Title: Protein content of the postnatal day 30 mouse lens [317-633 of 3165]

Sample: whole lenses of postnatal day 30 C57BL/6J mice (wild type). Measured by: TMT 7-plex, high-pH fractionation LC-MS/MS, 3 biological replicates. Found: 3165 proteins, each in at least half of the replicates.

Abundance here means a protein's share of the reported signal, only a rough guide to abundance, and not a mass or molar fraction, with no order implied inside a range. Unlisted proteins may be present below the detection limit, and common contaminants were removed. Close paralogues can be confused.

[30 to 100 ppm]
  Aars1 Alanine--tRNA ligase, cytoplasmic
  Abce1 ATP-binding cassette sub-family E member 1
  Acly ATP-citrate synthase
  Actn1 Alpha-actinin-1
  Actr1a/Actr1b Alpha-centractin
  Actr2 Actin-related protein 2
  Actr3 Actin-related protein 3
  Add2 Beta-adducin
  Adprh ADP-ribosylhydrolase ARH1
  Ahsa1 Activator of 90 kDa heat shock protein ATPase homolog 1
  Akr1a1 Aldo-keto reductase family 1 member A1
  Aldh9a1 4-trimethylaminobutyraldehyde dehydrogenase
  Anp32a Acidic leucine-rich nuclear phosphoprotein 32 family member A
  Anxa3/Cul5 Annexin A3
  Anxa5 Annexin A5
  Ap2a2/Ap2a1 AP-2 complex subunit alpha-2
  Ap2m1 AP-2 complex subunit mu
  Aprt Adenine phosphoribosyltransferase
  Arf4/Arf3/Arf5 ADP-ribosylation factor 4
  Arl3 ADP-ribosylation factor-like protein 3
  Arpc1a Actin-related protein 2/3 complex subunit 1A
  Arpc2 Actin-related protein 2/3 complex subunit 2
  Arpc5 Actin-related protein 2/3 complex subunit 5
  Arvcf Splicing regulator ARVCF
  Atic Bifunctional purine biosynthesis protein ATIC
  Atox1 Copper transport protein ATOX1
  Atp2a2 Sarcoplasmic/endoplasmic reticulum calcium ATPase 2
  Atp5f1c/Tln1 ATP synthase F(1) complex subunit gamma, mitochondrial
  Atp5po ATP synthase peripheral stalk subunit OSCP, mitochondrial
  Atp6v1a V-type proton ATPase catalytic subunit A
  Atp6v1b2 V-type proton ATPase subunit B, brain isoform
  Atp6v1e1 V-type proton ATPase subunit E 1
  Atxn10 Ataxin-10
  Bcl2l13 Bcl-2-like protein 13
  Blmh Bleomycin hydrolase
  Btf3l4/Btf3 Transcription factor BTF3 homolog 4
  Cacybp Calcyclin-binding protein
  Cand2/Cand1 Cullin-associated NEDD8-dissociated protein 2
  Capn2 Calpain-2 catalytic subunit
  Caprin1 Caprin-1
  Capzb F-actin-capping protein subunit beta
  Cars1 Cysteine--tRNA ligase, cytoplasmic
  Cbr1 Carbonyl reductase [NADPH] 1
  Cdc37 Hsp90 co-chaperone Cdc37
  Cdc42 Cell division control protein 42 homolog
  Cdh2 Cadherin-2
  Cdv3 Protein CDV3
  Cfl2/Cfl1 Cofilin-2
  Chmp4b Charged multivesicular body protein 4b
  Ckap4 Cytoskeleton-associated protein 4
  Clic1 Chloride intracellular channel protein 1
  Clta Clathrin light chain A
  Cnn3 Calponin-3
  Copa Coatomer subunit alpha
  Copb2 Coatomer subunit beta'
  Cops4 COP9 signalosome complex subunit 4
  Cops5 COP9 signalosome complex subunit 5
  Cox4i1 Cytochrome c oxidase subunit 4 isoform 1, mitochondrial
  Cs Citrate synthase, mitochondrial
  Csde1 Cold shock domain-containing protein E1
  Cse1l Exportin-2
  Ctnna2 Catenin alpha-2
  Cttn Src substrate cortactin
  Cul3 Cullin-3
  Cyb5r3 NADH-cytochrome b5 reductase 3
  Dbn1 Drebrin
  Dctn1 Dynactin subunit 1
  Dctn2 Dynactin subunit 2
  Ddah2 Putative hydrolase DDAH2
  Ddx1 ATP-dependent RNA helicase DDX1
  Ddx17/Ddx5 Probable ATP-dependent RNA helicase DDX17
  Ddx19a ATP-dependent RNA helicase DDX19A
  Ddx39b/Ddx39a Spliceosome RNA helicase Ddx39b
  Dnm1l Dynamin-1-like protein
  Dpp3 Dipeptidyl peptidase 3
  Dst Dystonin
  Eif2s2 Eukaryotic translation initiation factor 2 subunit 2
  Eif3d Eukaryotic translation initiation factor 3 subunit D
  Eif3e Eukaryotic translation initiation factor 3 subunit E
  Eif3h Eukaryotic translation initiation factor 3 subunit H
  Eif3i Eukaryotic translation initiation factor 3 subunit I
  Eif3j2 Eukaryotic translation initiation factor 3 subunit J-B
  Eif3k Eukaryotic translation initiation factor 3 subunit K
  Eif4b Eukaryotic translation initiation factor 4B
  Eif4g1 Eukaryotic translation initiation factor 4 gamma 1
  Eif4g3/Eif4g1 Eukaryotic translation initiation factor 4 gamma 3
  Eif5 Eukaryotic translation initiation factor 5
  Eif5b Eukaryotic translation initiation factor 5B
  Eloc Elongin-C
  Elp1 Elongator complex protein 1
  Eml2 Echinoderm microtubule-associated protein-like 2
  Epb41 Protein 4.1
  Epb41l3/Epb41l2 Band 4.1-like protein 3
  Erp29 Endoplasmic reticulum resident protein 29
  Esd S-formylglutathione hydrolase
  Etf1 Eukaryotic peptide chain release factor subunit 1
  Farsb Phenylalanine--tRNA ligase beta subunit
  Fdps Farnesyl pyrophosphate synthase
  Fscn1 Fascin
  Fubp1 Far upstream element-binding protein 1
  Ganab Neutral alpha-glucosidase AB
  Gars1 Glycine--tRNA ligase
  Gart Trifunctional purine biosynthetic protein adenosine-3
  Gclc Glutamate--cysteine ligase catalytic subunit
  Gcn1 Stalled ribosome sensor GCN1
  Ggct Gamma-glutamylcyclotransferase
  Glod4 Glyoxalase domain-containing protein 4
  Glrx3 Glutaredoxin-3
  Gnai3/Gnas/Gna13/… Guanine nucleotide-binding protein G(i) subunit alpha-3
  Gnb1/Gnb2 Guanine nucleotide-binding protein G(I)/G(S)/G(T) subunit beta-1
  Got2 Aspartate aminotransferase, mitochondrial
  Gpd1/Gpd1l Glycerol-3-phosphate dehydrogenase [NAD(+)], cytoplasmic
  Gpd1l Glycerol-3-phosphate dehydrogenase 1-like protein
  Gps1 COP9 signalosome complex subunit 1
  Grhpr Glyoxylate reductase/hydroxypyruvate reductase
  Gspt1 Eukaryotic peptide chain release factor GTP-binding subunit ERF3A
  Gstm2 Glutathione S-transferase Mu 2
  H1-0 Histone H1.0
  H1-2/H1-3 Histone H1.2
  H1-5 Histone H1.5
  H2ac8/Hist1h2af/H2ac15 Histone H2A type 1-E
  H3-5/H3c1/H3c2 Histone H3.3C
  Hars1 Histidine--tRNA ligase, cytoplasmic
  Hbb-bh1/Hbb-y Hemoglobin subunit beta-H1
  Hdgf Hepatoma-derived growth factor
  Herc4 Probable E3 ubiquitin-protein ligase HERC4
  Hmgb1 High mobility group protein B1
  Hmgb2 High mobility group protein B2
  Hmgn2 Non-histone chromosomal protein HMG-17
  Hmox1 Heme oxygenase 1
  Hnrnpa1 Heterogeneous nuclear ribonucleoprotein A1
  Hnrnpa3 Heterogeneous nuclear ribonucleoprotein A3
  Hnrnpab Heterogeneous nuclear ribonucleoprotein A/B
  Hnrnpc Heterogeneous nuclear ribonucleoproteins C1/C2
  Hnrnpd Heterogeneous nuclear ribonucleoprotein D0
  Hnrnpl Heterogeneous nuclear ribonucleoprotein L
  Hsph1 Heat shock protein 105 kDa
  Hyou1 Hypoxia up-regulated protein 1
  Iars1 Isoleucine--tRNA ligase, cytoplasmic
  Igf2bp1 Insulin-like growth factor 2 mRNA-binding protein 1
  Igf2r Cation-independent mannose-6-phosphate receptor
  Impdh2 Inosine-5'-monophosphate dehydrogenase 2
  Ipo7 Importin-7
  Kars1 Lysine--tRNA ligase
  Khsrp/Fubp1 Far upstream element-binding protein 2
  Kpna4/Kpna3 Importin subunit alpha-3
  Lap3 Cytosol aminopeptidase
  Lgals1 Galectin-1
  Lmnb1 Lamin-B1
  Lta4h Leukotriene A-4 hydrolase
  Macf1 Microtubule-actin cross-linking factor 1, isoforms 1/2/3/4
  Map1b Microtubule-associated protein 1B
  Mapk1 Mitogen-activated protein kinase 1
  Mapre3/Mapre1 Microtubule-associated protein RP/EB family member 3
  Mars1 Methionine--tRNA ligase, cytoplasmic
  Metap1 Methionine aminopeptidase 1
  Mocs2 Molybdopterin synthase catalytic subunit
  Msn Moesin
  Mtap S-methyl-5'-thioadenosine phosphorylase
  Mtpn Myotrophin
  Myh10 Myosin-10
  Myo1b Unconventional myosin-Ib
  Myo6 Unconventional myosin-VI
  Napa Alpha-soluble NSF attachment protein
  Nars1 Asparagine--tRNA ligase, cytoplasmic
  Nasp Nuclear autoantigenic sperm protein
  Nbea Neurobeachin
  Nckap1 Nck-associated protein 1
  Nedd4 E3 ubiquitin-protein ligase NEDD4
  Nrcam Neuronal cell adhesion molecule
  Oga Protein O-GlcNAcase
  Ola1 Obg-like ATPase 1
  Otub1 Ubiquitin thioesterase OTUB1
  P4ha1 Prolyl 4-hydroxylase subunit alpha-1
  Pafah1b1 Platelet-activating factor acetylhydrolase IB subunit beta
  Pafah1b3 Platelet-activating factor acetylhydrolase IB subunit alpha1
  Palm/Pakap Paralemmin-1
  Parp1 Poly [ADP-ribose] polymerase 1
  Pcbp1 Poly(rC)-binding protein 1
  Pdcd5 Programmed cell death protein 5
  Pdlim1 PDZ and LIM domain protein 1
  Pepd Xaa-Pro dipeptidase
  Pgd 6-phosphogluconate dehydrogenase, decarboxylating
  Pgls 6-phosphogluconolactonase
  Pgm5/Pgm1 Phosphoglucomutase-like protein 5
  Phpt1 14 kDa phosphohistidine phosphatase
  Pitpna/Pitpnb Phosphatidylinositol transfer protein alpha isoform
  Plaat3 Phospholipase A and acyltransferase 3
  Ppid/Ranbp2 Peptidyl-prolyl cis-trans isomerase D
  Prdx6 Peroxiredoxin-6
  Prkaca/Prkacb cAMP-dependent protein kinase catalytic subunit alpha
  Prkar1a cAMP-dependent protein kinase type I-alpha regulatory subunit
  Prkcsh Glucosidase 2 subunit beta
  Prmt1 Protein arginine N-methyltransferase 1
  Prpf19 Pre-mRNA-processing factor 19
  Psap Prosaposin
  Psma3 Proteasome subunit alpha type-3
  Psma5 Proteasome subunit alpha type-5
  Psma6 Proteasome subunit alpha type-6
  Psmb1 Proteasome subunit beta type-1
  Psmb2 Proteasome subunit beta type-2
  Psmb3 Proteasome subunit beta type-3
  Psmb4 Proteasome subunit beta type-4
  Psmb7 Proteasome subunit beta type-7
  Psmc4 26S proteasome regulatory subunit 6B
  Psmc6 26S proteasome regulatory subunit 10B
  Psmd11 26S proteasome non-ATPase regulatory subunit 11
  Psmd12 26S proteasome non-ATPase regulatory subunit 12
  Psmd13 26S proteasome non-ATPase regulatory subunit 13
  Psmd6 26S proteasome non-ATPase regulatory subunit 6
  Psmd8 26S proteasome non-ATPase regulatory subunit 8
  Psme1 Proteasome activator complex subunit 1
  Ptges3 Prostaglandin E synthase 3
  Qars1 Glutamine--tRNA ligase
  Rab14 Ras-related protein Rab-14
  Rab2a Ras-related protein Rab-2A
  Rab7a Ras-related protein Rab-7a
  Rad23b/Rad23a UV excision repair protein RAD23 homolog B
  Ranbp1 Ran-specific GTPase-activating protein
  Rap1b Ras-related protein Rap-1b
  Rbbp7/Rbbp4 Histone-binding protein RBBP7
  Rbp1 Retinol-binding protein 1
  Rhoa/Rhoc Transforming protein RhoA
  Rilpl1 RILP-like protein 1
  Rpl14 Large ribosomal subunit protein eL14
  Rpl19/Rpl35 Large ribosomal subunit protein eL19
  Rpl22 Large ribosomal subunit protein eL22
  Rpl23 Large ribosomal subunit protein uL14
  Rpl24 Large ribosomal subunit protein eL24
  Rpl27a Large ribosomal subunit protein uL15
  Rpl30 Large ribosomal subunit protein eL30
  Rpl31 Large ribosomal subunit protein eL31
  Rpl32 Large ribosomal subunit protein eL32
  Rpl35 Large ribosomal subunit protein uL29
  Rpl37a Large ribosomal subunit protein eL43
  Rpl38 Large ribosomal subunit protein eL38
  Rpl9 Large ribosomal subunit protein uL6
  Rpn1 Dolichyl-diphosphooligosaccharide--protein glycosyltransferase subunit 1
  Rps11 Small ribosomal subunit protein uS17
  Rps12 Small ribosomal subunit protein eS12
  Rps15a Small ribosomal subunit protein uS8
  Rps17 Small ribosomal subunit protein eS17
  Rps20 Small ribosomal subunit protein uS10
  Rps21 Small ribosomal subunit protein eS21
  Rps23 Small ribosomal subunit protein uS12
  Rps28 Small ribosomal subunit protein eS28
  Rps5 Small ribosomal subunit protein uS7
  Rrbp1 Ribosome-binding protein 1
  Rtcb RNA-splicing ligase RtcB homolog
  Rtn4 Reticulon-4
  RTRAF RNA transcription, translation and transport factor protein
  S100a11 Protein S100-A11
  Sec31a Protein transport protein Sec31A
  Septin2 Septin-2
  Septin7 Septin-7
  Set Protein SET
  Sfpq Splicing factor, proline- and glutamine-rich
  Skp1 S-phase kinase-associated protein 1
  Slc25a3 Solute carrier family 25 member 3
  Slc25a5 ADP/ATP translocase 2
  Slc2a1 Solute carrier family 2, facilitated glucose transporter member 1
  Smco3 Single-pass membrane and coiled-coil domain-containing protein 3
  Snd1 Staphylococcal nuclease domain-containing protein 1
  Snx1 Sorting nexin-1
  Sorbs1 Sorbin and SH3 domain-containing protein 1
  Sri Sorcin
  Srsf1 Serine/arginine-rich splicing factor 1
  Stmn1 Stathmin
  Strap Serine-threonine kinase receptor-associated protein
  Syncrip Heterogeneous nuclear ribonucleoprotein Q
  Synm Synemin
  Tbcd Tubulin-specific chaperone D
  Thop1 Thimet oligopeptidase
  Tln2 Talin-2
  Tma7/Rpl38/Exog/… Translation machinery-associated protein 7
  Tpm3/Tpm1 Tropomyosin alpha-3 chain
  Tpp2 Tripeptidyl-peptidase 2
  Trim28 Transcription intermediary factor 1-beta
  Tsn Translin
  Txn Thioredoxin
  Ube2l3 Ubiquitin-conjugating enzyme E2 L3
  Ube2m NEDD8-conjugating enzyme Ubc12
  Ube2n Ubiquitin-conjugating enzyme E2 N
  Ube2o (E3-independent) E2 ubiquitin-conjugating enzyme UBE2O
  Ube2v1 Ubiquitin-conjugating enzyme E2 variant 1
  Ube2v2/Ube2v1 Ubiquitin-conjugating enzyme E2 variant 2
  Uso1 General vesicular transport factor p115
  Usp5 Ubiquitin carboxyl-terminal hydrolase 5
  Vars1 Valine--tRNA ligase
  Vcl Vinculin
  Vps35 Vacuolar protein sorting-associated protein 35
  Xpo1 Exportin-1
  Ykt6 Synaptobrevin homolog YKT6
  Ywhab 14-3-3 protein beta/alpha

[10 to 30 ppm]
  Aimp1 Aminoacyl tRNA synthase complex-interacting multifunctional protein 1
  Ap2a1 AP-2 complex subunit alpha-1
  Arcn1 Coatomer subunit delta
  Arf3 ADP-ribosylation factor 3
  Copb1 Coatomer subunit beta
  Eif3f Eukaryotic translation initiation factor 3 subunit F
  Eif4a2 Eukaryotic initiation factor 4A-II
  Gnas Guanine nucleotide-binding protein G(s) subunit alpha isoforms XLas
  H1-1 Histone H1.1
  Ivns1abp Influenza virus NS1A-binding protein homolog
  Klc1 Kinesin light chain 1
  Mthfd1l Monofunctional C1-tetrahydrofolate synthase, mitochondrial
  Pcbd1/Pcbd2 Pterin-4-alpha-carbinolamine dehydratase
  Phb2 Prohibitin-2
  Psmd7 26S proteasome non-ATPase regulatory subunit 7
  Rps14 Small ribosomal subunit protein uS11
  Scrn1 Secernin-1
  Ssb Lupus La protein homolog
  Tpr Nucleoprotein TPR
  Tubb6 Tubulin beta-6 chain
  Ube2k Ubiquitin-conjugating enzyme E2 K
  Vbp1 Prefoldin subunit 3
  Xpnpep1 Xaa-Pro aminopeptidase 1